**Chlorocebus sabaeus RAP1B (Uncharacterized protein)**

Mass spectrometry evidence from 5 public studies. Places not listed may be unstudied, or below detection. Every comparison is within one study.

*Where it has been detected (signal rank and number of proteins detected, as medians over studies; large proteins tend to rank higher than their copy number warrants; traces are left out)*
* Vero E6 cells; #430 of 5100 (2 studies, 250 to 610)
* Vero E6 cells (Chlorocebus sabaeus with Severe acute respiratory syndrome coronavirus 2); #740 of 4300 (4 studies, 240 to 1000)
* COS-7 cells; #1700 of 7900 (1 study)